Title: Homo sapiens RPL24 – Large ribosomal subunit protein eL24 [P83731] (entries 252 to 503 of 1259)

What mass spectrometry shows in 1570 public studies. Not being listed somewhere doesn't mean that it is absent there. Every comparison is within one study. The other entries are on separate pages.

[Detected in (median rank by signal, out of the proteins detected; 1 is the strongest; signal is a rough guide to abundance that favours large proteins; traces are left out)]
  Panc 10.05 cells  no. 360 of 5500 (1 study)
  PC-3 cells  no. 370 of 5800 (10 studies, middle half 270 to 1000)
  pericytes  no. 390 of 6500 (1 study)
  iPSC-derived astrocytes  no. 400 of 6800 (4 studies, 170 to 710)
  colon goblet cells  no. 400 of 6800 (1 study)
  MDA-MB-468 cells  no. 370 of 5600 (5 studies, 290 to 780)
  mesenchymal stem cells  no. 340 of 4800 (4 studies, 81 to 1100)
  U-937 cells  no. 350 of 4900 (7 studies, 180 to 530)
  A549 cells (Homo sapiens with Simian adenovirus Y25 with Severe acute respiratory syndrome coronavirus 2)  no. 400 of 6400 (1 study)
  MRC-5 cells  no. 300 of 3500 (3 studies, 220 to 420)
  HUVEC-CS cells  no. 380 of 5900 (1 study)
  MCF7 cells  no. 320 of 4200 (37 studies, middle half 260 to 510)
  THP-1 cells  no. 330 of 4400 (20 studies, middle half 270 to 550)
  HFFF-TERT fibroblasts (Homo sapiens with Vaccinia virus)  no. 420 of 6900 (2 studies, 200 to 630)
  spleen  no. 290 of 3200 (1 study)
  T47D cells  no. 330 of 4300 (8 studies, middle half 200 to 430)
  dentate gyrus  no. 360 of 4900 (1 study)
  umbilical vein endothelial cells  no. 330 of 4100 (6 studies, 110 to 540)
  ACHN cells  no. 300 of 3400 (1 study)
  cultured cancer cells  no. 470 of 8300 (1 study)
  intermediate monocytes  no. 330 of 4100 (1 study)
  Huh7 cells (Homo sapiens with Poliovirus)  no. 220 of 1800 (1 study)
  breast tumor  no. 310 of 3700 (8 studies, middle half 210 to 390)
  HCT-15 cells  no. 400 of 5900 (2 studies, 110 to 680)
  HMy2.C1R cells  no. 450 of 7700 (1 study)
  A549-ACE2 cells (Homo sapiens with Severe acute respiratory syndrome coronavirus 2)  no. 390 of 5700 (3 studies, 330 to 730)
  LGG275 astrocytoma cells  no. 380 of 5300 (1 study)
  ME-1 cells  no. 390 of 5800 (1 study)
  Kasumi-1 cells  no. 350 of 4500 (3 studies, 180 to 900)
  PL-21 cells  no. 390 of 5700 (1 study)
  iPSC-derived neurons  no. 420 of 6600 (5 studies, 42 to 680)
  PNT1A cells  no. 380 of 5300 (1 study)
  C1R cells  no. 250 of 2200 (1 study)
  head and neck squamous cell carcinoma tumor  no. 500 of 9200 (1 study)
  SK-OV-3 cells  no. 310 of 3400 (6 studies, 160 to 690)
  SU.86.86 cells  no. 470 of 7900 (1 study)
  lung adenocarcinoma cells  no. 400 of 5600 (3 studies, 280 to 470)
  kidney organoids  no. 330 of 3800 (2 studies, 280 to 370)
  MDA-MB-231 cells  no. 340 of 4100 (40 studies, middle half 270 to 460)
  HFFF-TERT fibroblasts  no. 440 of 6900 (2 studies, 200 to 680)
  cancer-associated fibroblasts  no. 430 of 6700 (2 studies, 120 to 750)
  T24 cells  no. 290 of 3000 (3 studies, 7 to 380)
  DLD-1 cells  no. 330 of 3800 (9 studies, middle half 260 to 390)
  mobilized peripheral blood CD34+ cells  no. 490 of 8300 (1 study)
  MIA PaCa-2 cells  no. 380 of 5100 (13 studies, middle half 190 to 420)
  cardiac fibroblasts  no. 300 of 3200 (2 studies, 260 to 340)
  NCI-H1650 cells  no. 310 of 3300 (1 study)
  SK-N-BE(2) cells (Homo sapiens with Human alphaherpesvirus 3)  no. 400 of 5600 (1 study)
  Panc-1 cells  no. 400 of 5600 (8 studies, middle half 240 to 460)
  KMS-34 cells  no. 370 of 4700 (1 study)
  SK-MEL-239 cells  no. 370 of 4700 (1 study)
  VCaP cells  no. 430 of 6300 (2 studies, 410 to 450)
  A-498 cells  no. 400 of 5300 (2 studies, 300 to 500)
  thyroid gland  no. 340 of 4000 (3 studies, 140 to 640)
  articular chondrocytes  no. 340 of 4000 (2 studies, 310 to 380)
  CHLA-266 cells  no. 290 of 2700 (1 study)
  iPSC-derived podocytes  no. 320 of 3400 (1 study)
  Mono-Mac-6 cells  no. 420 of 6000 (1 study)
  H1792 cells  no. 300 of 2900 (1 study)
  MOLT-16 cells  no. 320 of 3400 (1 study)
  low-density neutrophils  no. 310 of 3200 (1 study)
  SET-2 cells  no. 420 of 5900 (1 study)
  CD4+CCR6+ T cells  no. 390 of 5000 (1 study)
  skin fibroblasts  no. 350 of 4100 (9 studies, middle half 190 to 520)
  nasal epithelium ALI culture (Homo sapiens with Severe acute respiratory syndrome coronavirus 2)  no. 360 of 4300 (1 study)
  skin tumor  no. 330 of 3500 (2 studies, 270 to 380)
  HFE145 cells  no. 270 of 2400 (1 study)
  RKO cells  no. 400 of 5200 (9 studies, middle half 230 to 490)
  naive T cells  no. 410 of 5400 (1 study)
  nasal epithelium ALI culture  no. 360 of 4300 (1 study)
  ovarian tumor  no. 480 of 7300 (3 studies, 310 to 710)
  vertebra  no. 420 of 5700 (1 study)
  skull bone marrow  no. 370 of 4300 (1 study)
  organotypic epidermis  no. 460 of 6700 (1 study)
  MDA-MB-231-LM2 cells  no. 420 of 5600 (1 study)
  fibroblasts (Homo sapiens with Murine respirovirus)  no. 480 of 7300 (1 study)
  ML-2 cells  no. 430 of 5800 (1 study)
  leukemic stem/progenitor cells  no. 510 of 7800 (1 study)
  KGN cells  no. 370 of 4100 (3 studies, 270 to 490)
  SNU-387 cells  no. 460 of 6300 (2 studies, 250 to 660)
  HFFF2 cells  no. 470 of 6700 (1 study)
  N/TERT keratinocytes  no. 400 of 4700 (1 study)
  MOLT-4 cells  no. 430 of 5600 (2 studies, 430 to 440)
  stratum corneum  no. 340 of 3500 (1 study)
  NB1 cells  no. 530 of 8300 (2 studies, 79 to 980)
  bladder cancer cell lines  no. 410 of 4900 (1 study)
  Huh7 cells (Homo sapiens with Dengue virus)  no. 250 of 1800 (1 study)
  HK-2 cells  no. 400 of 4600 (2 studies, 93 to 700)
  BT-20 cells  no. 460 of 6000 (2 studies, 150 to 770)
  trophectoderm stem cells  no. 320 of 3000 (1 study)
  iPSC-derived neural stem cells (Homo sapiens with Zika virus)  no. 230 of 1500 (1 study)
  786-O cells  no. 240 of 1600 (3 studies, 210 to 950)
  colon cancer cells  no. 460 of 6100 (1 study)
  cartilage chondrocytes  no. 330 of 3100 (1 study)
  C-33 A cells  no. 220 of 1400 (1 study)
  1BR3-hTERT cells  no. 510 of 7400 (1 study)
  coronary artery endothelial cells  no. 370 of 3900 (4 studies, 240 to 1800)
  Hs 578T cells  no. 450 of 5600 (2 studies, 430 to 460)
  U-87 MG cells  no. 430 of 5200 (4 studies, 320 to 590)
  bone marrow mesenchymal progenitor cells  no. 350 of 3500 (1 study)
  SU-DIPGXIII cells  no. 310 of 2600 (1 study)
  THP-1 macrophages  no. 380 of 4000 (10 studies, middle half 360 to 510)
  ARPE-19 cells  no. 490 of 6600 (2 studies, 220 to 760)
  MKN45 cells  no. 300 of 2400 (1 study)
  kidney tubular epithelial cells  no. 590 of 9200 (1 study)
  tonsil  no. 370 of 3600 (2 studies, 240 to 490)
  lentoid bodies  no. 570 of 8700 (1 study)
  HepaRG cells  no. 290 of 2200 (3 studies, 260 to 530)
  CHME3 cells  no. 380 of 3800 (1 study)
  peripheral blood leukemia cells  no. 470 of 5600 (3 studies, 460 to 510)
  pelvis  no. 460 of 5400 (1 study)
  pericytes (Homo sapiens with Human immunodeficiency virus 1 with Severe acute respiratory syndrome coronavirus 2)  no. 500 of 6500 (1 study)
  liver sinusoidal endothelial cells  no. 520 of 6800 (1 study)
  H4 neuroglioma cells  no. 370 of 3500 (1 study)
  iPSC-derived neural stem cells  no. 240 of 1500 (1 study)
  bone marrow reticulocytes  no. 260 of 1700 (1 study)
  CCRF-CEM cells  no. 380 of 3600 (1 study)
  frontal lobe  no. 350 of 3000 (1 study)
  PEO1 cells  no. 510 of 6300 (1 study)
  enteroids  no. 510 of 6300 (1 study)
  LS174T cells  no. 440 of 4700 (2 studies, 350 to 540)
  SaOS-2 cells  no. 470 of 5400 (2 studies, 280 to 670)
  mature monocyte-derived dendritic cells  no. 400 of 3800 (1 study)
  prostate cancer organoids  no. 540 of 7100 (1 study)
  bone marrow plasma cells  no. 460 of 4900 (2 studies, 350 to 560)
  colon organoids  no. 480 of 5400 (2 studies, 270 to 690)
  fibroblasts (Homo sapiens with Human betaherpesvirus 5)  no. 540 of 6900 (1 study)
  THP-1 cells (Homo sapiens with Mycobacterium marinum)  no. 360 of 3100 (1 study)
  H226 cells  no. 370 of 3100 (1 study)
  CD3+ T cells  no. 370 of 3100 (1 study)
  A549 cells (Homo sapiens with Severe acute respiratory syndrome coronavirus 2)  no. 420 of 4100 (4 studies, 390 to 560)
  HFFF-TERT fibroblasts (Homo sapiens with Human betaherpesvirus 5)  no. 550 of 7000 (2 studies, 300 to 810)
  SW1463 cells  no. 610 of 8600 (1 study)
  MAST109 cells  no. 620 of 8700 (1 study)
  HMC3 cells  no. 600 of 8100 (2 studies, 470 to 720)
  THP-1 macrophages (Homo sapiens with Vaccinia virus)  no. 560 of 7200 (1 study)
  placenta barrier model  no. 560 of 7000 (1 study)
  intestinal organoid monolayers (Homo sapiens with microbial community)  no. 530 of 6300 (1 study)
  SKOV3-IP1 cells  no. 530 of 6300 (1 study)
  hepatic stellate cells  no. 540 of 6400 (1 study)
  GP2d cells  no. 530 of 6200 (1 study)
  HPDE cells  no. 340 of 2500 (1 study)
  Caco-2 cells (Homo sapiens with Severe acute respiratory syndrome coronavirus 2)  no. 480 of 5100 (4 studies, 310 to 820)
  iPSC-derived microglia  no. 470 of 4800 (4 studies, 360 to 600)
  NUGC-4 cells  no. 330 of 2300 (1 study)
  RH36 cells  no. 440 of 4300 (1 study)
  esophageal epithelium  no. 340 of 2500 (1 study)
  RMG-1 cells  no. 340 of 2500 (1 study)
  EA.hy926 cells  no. 610 of 7900 (2 studies, 340 to 880)
  ovary  no. 410 of 3600 (2 studies, 390 to 430)
  HSMM-C3 cells  no. 440 of 4100 (1 study)
  NALM-6 cells  no. 630 of 8100 (1 study)
  bone marrow mesenchymal stromal cells  no. 480 of 4800 (2 studies, 360 to 610)
  NT2-D1 cells  no. 480 of 4800 (1 study)
  differentiated neural progenitor cells  no. 540 of 5900 (1 study)
  oral squamous cell carcinoma tissue  no. 290 of 1700 (1 study)
  U2OS cells  no. 490 of 4800 (20 studies, middle half 280 to 720)
  P12-ICHIKAWA cells  no. 410 of 3300 (1 study)
  epidermal keratinocytes  no. 380 of 2900 (3 studies, 370 to 940)
  BT-474 cells  no. 540 of 5800 (4 studies, 210 to 1500)
  ECRF24 cells  no. 410 of 3300 (1 study)
  HFF-1 cells  no. 490 of 4700 (4 studies, 84 to 790)
  CD8+ CAR-T cells  no. 570 of 6400 (1 study)
  stem cell-derived islets  no. 490 of 4700 (1 study)
  peripheral blood AML blasts  no. 530 of 5500 (1 study)
  NT2 cells  no. 560 of 6100 (2 studies, 190 to 940)
  trophoblast stem cells  no. 520 of 5200 (2 studies, 220 to 820)
  transplanted colon organoids  no. 490 of 4700 (1 study)
  jejunal mucosa  no. 580 of 6400 (1 study)
  ChiPS4 cells  no. 450 of 3900 (1 study)
  H1688 cells  no. 340 of 2200 (1 study)
  Caco-2 cells  no. 480 of 4500 (7 studies, 230 to 1800)
  iPSC-derived cardiomyocytes  no. 490 of 4600 (8 studies, middle half 230 to 650)
  HPB-ALL cells  no. 410 of 3200 (1 study)
  mature monocyte-derived dendritic cells (Homo sapiens with human herpesvirus 2)  no. 450 of 3800 (1 study)
  Expi293F cells  no. 420 of 3400 (1 study)
  Caki-1 cells  no. 340 of 2200 (3 studies, 270 to 690)
  BT-549 cells  no. 560 of 5900 (4 studies, 250 to 920)
  intracellular in epithelial cells (Pseudomonas aeruginosa with Homo sapiens)  no. 470 of 4200 (1 study)
  mesangial cells  no. 600 of 6800 (1 study)
  pancreatic tumor  no. 640 of 7600 (3 studies, 510 to 1100)
  T cells  no. 460 of 3900 (6 studies, 160 to 1100)
  Huh7 cells (Homo sapiens with MERS coronavirus)  no. 610 of 6900 (1 study)
  A1847 cells  no. 490 of 4400 (1 study)
  iPSC-derived neural stem cells (Homo sapiens with Dengue virus)  no. 290 of 1500 (1 study)
  PSN1 cells  no. 700 of 8900 (1 study)
  induced hepatocytes  no. 570 of 5900 (1 study)
  KYSE-270 cells  no. 680 of 8300 (1 study)
  A549 cells (Homo sapiens with Human adenovirus C serotype 5)  no. 560 of 5600 (1 study)
  monocyte-derived mature dendritic cells  no. 470 of 3900 (1 study)
  ACH-3P cells  no. 380 of 2600 (1 study)
  LN-229 cells  no. 340 of 2000 (2 studies, 95 to 580)
  esophagus  no. 400 of 2800 (6 studies, 210 to 1200)
  valve interstitial cells  no. 660 of 7600 (1 study)
  iPSC-derived myoblasts  no. 580 of 5700 (1 study)
  Caki-2 cells  no. 350 of 2100 (2 studies, 340 to 360)
  cerebral organoids  no. 560 of 5400 (9 studies, middle half 520 to 800)
  CD34+ hematopoietic stem/progenitor cells  no. 640 of 7000 (1 study)
  IMR-32 cells  no. 430 of 3200 (1 study)
  PL45 cells  no. 380 of 2500 (1 study)
  LM3 cells  no. 560 of 5300 (1 study)
  2102Ep cells  no. 430 of 3200 (1 study)
  induced neurons  no. 590 of 5900 (5 studies, 190 to 2300)
  pericytes (Homo sapiens with Severe acute respiratory syndrome coronavirus 2)  no. 620 of 6500 (1 study)
  SeAx cells  no. 450 of 3500 (1 study)
  RPTEC/TERT1 cells  no. 450 of 3300 (2 studies, 290 to 600)
  patient-derived glioblastoma cells  no. 500 of 4100 (1 study)
  conventional CD4+ T cells  no. 430 of 3000 (1 study)
  amniotic fluid cells  no. 410 of 2700 (1 study)
  stem cell-derived cardiomyocyte aggregates  no. 500 of 4000 (1 study)
  dermal microvascular endothelial cells  no. 640 of 6700 (2 studies, 160 to 1100)
  jejunal enterocytes  no. 620 of 6200 (1 study)
  pancreatic ductal adenocarcinoma cells  no. 300 of 1400 (1 study)
  WaGa cells (Homo sapiens with Merkel cell polyomavirus)  no. 510 of 4200 (1 study)
  MCF7 and T47D cells  no. 680 of 7400 (1 study)
  foreskin fibroblasts  no. 430 of 3000 (3 studies, 230 to 900)
  U1 cells (Homo sapiens with Human immunodeficiency virus 1)  no. 640 of 6400 (1 study)
  SK-N-SH cells (Homo sapiens with West Nile virus)  no. 450 of 3200 (1 study)
  mature monocyte-derived dendritic cells (Homo sapiens with human herpesvirus 1)  no. 490 of 3800 (1 study)
  HFF-1 cells (Homo sapiens with Human betaherpesvirus 5)  no. 570 of 5100 (1 study)
  SK-N-SH cells (Homo sapiens with Japanese encephalitis virus)  no. 450 of 3200 (1 study)
  cancer cell lines  no. 670 of 6900 (2 studies, 620 to 720)
  metastatic tumor  no. 360 of 2100 (1 study)
  A549 cells (Homo sapiens with Influenza B virus)  no. 580 of 5300 (1 study)
  cardiac organoids  no. 580 of 5200 (2 studies, 480 to 680)
  KBM-7 cells  no. 700 of 7500 (1 study)
  bone marrow leukemic blasts  no. 380 of 2200 (1 study)
  SNU-C5 cells (Homo sapiens with Escherichia coli)  no. 770 of 9100 (1 study)
  iPSC-derived neural cells  no. 740 of 8300 (1 study)
  OMM2.3 cells  no. 460 of 3300 (1 study)
  NCI-H838 cells  no. 460 of 3100 (1 study)
  WM-266-4 cells  no. 410 of 2500 (1 study)
  SNU-C5 cells  no. 730 of 8000 (1 study)
  MKN cells  no. 390 of 2200 (1 study)
  HFFF-TERT fibroblasts (Homo sapiens with human cytomegalovirus)  no. 630 of 5800 (1 study)
  exocrine pancreas  no. 630 of 5800 (2 studies, 120 to 1100)
  colon  no. 490 of 3500 (10 studies, middle half 320 to 1000)
  Hs 766T cells  no. 400 of 2400 (2 studies, 370 to 440)
  ascending colon  no. 390 of 2300 (1 study)
  BT40 cells  no. 570 of 4600 (1 study)
  T2 cells  no. 570 of 4700 (1 study)
  A431/CCKBR cells  no. 500 of 3500 (1 study)
  SK-N-SH cells  no. 480 of 3300 (1 study)
  epithelial cells  no. 450 of 2900 (1 study)
  epidermis of skin equivalent  no. 510 of 3700 (1 study)
  pancreatic stellate cells  no. 440 of 2600 (2 studies, 190 to 680)
  H1944 cells  no. 440 of 2700 (1 study)
  liver spheroids  no. 520 of 3700 (2 studies, 470 to 570)
  ovarian clear cell carcinoma cells  no. 670 of 6100 (1 study)
  honeycomb cyst airway  no. 510 of 3500 (1 study)
  monocyte-derived mature dendritic cells (Homo sapiens with Human alphaherpesvirus 2)  no. 540 of 3900 (1 study)
  PEER cells  no. 500 of 3400 (1 study)